GALNT2 – Polypeptide N-acetylgalactosaminyltransferase, Bos taurus

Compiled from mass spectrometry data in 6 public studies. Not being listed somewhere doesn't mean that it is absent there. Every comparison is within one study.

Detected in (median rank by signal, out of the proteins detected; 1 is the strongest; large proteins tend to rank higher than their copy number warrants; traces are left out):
granulosa cells — rank 900 of 4100 (1 study)
cumulus cells — rank 1300 of 2100 (1 study)
arcuate nucleus — rank 2000 of 4300 (1 study)
anterior pituitary — rank 1900 of 3800 (1 study)
myoblasts — rank 2400 of 4800 (1 study)

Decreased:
TNFα/IL-6/sIL-6R cytokines vs untreated — culture medium of knee articular cartilage explants from 1-2-week-old calves — 4.5x (n=3)
mechanical injury vs uninjured — culture medium of knee articular cartilage explants from 1-2-week-old calves — 1.6x (n=3)
injury plus cytokines vs untreated — culture medium of knee articular cartilage explants from 1-2-week-old calves — 2.6x (n=3)
dexamethasone vs untreated — culture medium of knee articular cartilage explants from 1-2-week-old calves — 1.8x (n=3)